**Rattus norvegicus Sept7, Septin [A2VCW8]**

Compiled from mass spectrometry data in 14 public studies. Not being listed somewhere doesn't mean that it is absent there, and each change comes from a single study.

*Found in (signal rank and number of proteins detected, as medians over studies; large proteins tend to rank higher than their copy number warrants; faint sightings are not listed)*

- visual cortex: no. 110 of 1900 (1 study)
- neurointermediate lobe of pituitary: no. 220 of 7400 (2 studies, 170 to 260)
- R28 cells: no. 350 of 4200 (1 study)
- periodontal ligament: no. 350 of 600 (1 study)
- heart: no. 1100 of 4400 (2 studies, 900 to 1200)
- cerebrospinal fluid: no. 520 of 990 (1 study)
- cardiomyocytes: no. 1000 of 4000 (1 study)
- spermatocytes: no. 1400 of 4300 (1 study)
- spermatids: no. 1700 of 4200 (1 study)
- Sertoli cells: no. 1900 of 4400 (1 study)
- heart left ventricle: no. 1700 of 3300 (1 study)
- thymus: no. 2400 of 3800 (1 study)

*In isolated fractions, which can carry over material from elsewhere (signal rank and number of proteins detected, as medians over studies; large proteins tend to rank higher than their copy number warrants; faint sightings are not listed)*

- L6 myoblasts, membranes: no. 630 of 6200 (1 study)
- right ventricle, mitochondria: no. 420 of 2500 (1 study)